# Srp54c Signal recognition particle 54 kDa protein in Mus musculus [E9PXC0]

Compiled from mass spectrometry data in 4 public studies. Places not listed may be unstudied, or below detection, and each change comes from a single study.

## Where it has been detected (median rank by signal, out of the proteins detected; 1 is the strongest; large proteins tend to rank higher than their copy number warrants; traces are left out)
* thoracic aorta — #3000 of 7900 (1 study)
* thalamus — #5500 of 8800 (1 study)
* fibroblasts — #5400 of 7900 (1 study)

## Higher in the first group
* 4 weeks vs 1 week of age, in brain of C57BL/6J mice: 2.8-fold (n=9)
* 4 weeks vs 1 week of age, in kidney of C57BL/6J mice: 3.7-fold (n=10)